## Cricetulus griseus Kinetochore protein NDC80 (Ndc80)

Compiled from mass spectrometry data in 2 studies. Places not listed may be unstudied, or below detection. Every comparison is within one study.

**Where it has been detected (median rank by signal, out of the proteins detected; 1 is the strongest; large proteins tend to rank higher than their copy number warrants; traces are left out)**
CHO-K1 cells  rank 1800 of 5000 (2 studies, 1600 to 2000)
CHO-K1GS cells  rank 2900 of 4700 (1 study)

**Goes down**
non-antibody-producing CHO-K1GS cells grown in shake-flask culture | stationary phase (168 h) vs exponential growth phase (96 h) | quantified only in Exponential (n=4)